rab11a small monomeric GTPase in Danio rerio

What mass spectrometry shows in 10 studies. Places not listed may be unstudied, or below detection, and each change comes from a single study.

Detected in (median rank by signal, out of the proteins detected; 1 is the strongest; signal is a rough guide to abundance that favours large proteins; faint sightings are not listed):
- sperm; rank 410 of 4700 (1 study)
- PAC2 cells; rank 580 of 6400 (1 study)
- liver; rank 760 of 5200 (1 study)
- testis; rank 380 of 1100 (1 study)
- embryo; rank 670 of 2700 (2 studies, 390 to 950)
- endothelial cells; rank 820 of 2000 (1 study)
- larval trunk; rank 2700 of 5700 (1 study)

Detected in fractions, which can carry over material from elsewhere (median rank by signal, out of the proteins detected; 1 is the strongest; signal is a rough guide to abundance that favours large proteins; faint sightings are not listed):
- lens, nucleus; rank 250 of 1500 (1 study)
- lens, cortex; rank 340 of 1600 (1 study)

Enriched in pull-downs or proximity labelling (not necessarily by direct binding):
- AHA-labeled (4 mM, 48 h) vs unlabeled control — BONCAT (DBCO-agarose click) pull-downs from whole zebrafish larvae — 8.6× (n=3)